PF3D7_1128500 Fe-S cluster assembly protein, putative, Plasmodium falciparum

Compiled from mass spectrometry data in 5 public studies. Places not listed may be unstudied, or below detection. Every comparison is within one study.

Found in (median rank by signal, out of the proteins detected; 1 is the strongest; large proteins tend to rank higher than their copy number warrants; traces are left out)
  cultured cells (Plasmodium falciparum with Homo sapiens) [rank 1500 of 2500 (1 study)]
  asexual blood stage (Plasmodium falciparum with Homo sapiens) [rank 2400 of 5900 (1 study)]
  cultured cells [rank 2300 of 3800 (2 studies, 2300 to 2400)]
  gametocytes [rank 3200 of 4700 (1 study)]

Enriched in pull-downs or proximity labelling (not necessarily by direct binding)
  streptavidin pull-downs from schizont-stage Plasmodium falciparum NF54 parasites cultured in human erythrocytes; PfSAMS-GFP-BirA pull-down vs wild-type NF54 control pull-down: quantified only in PfSAMS BioID (n=3)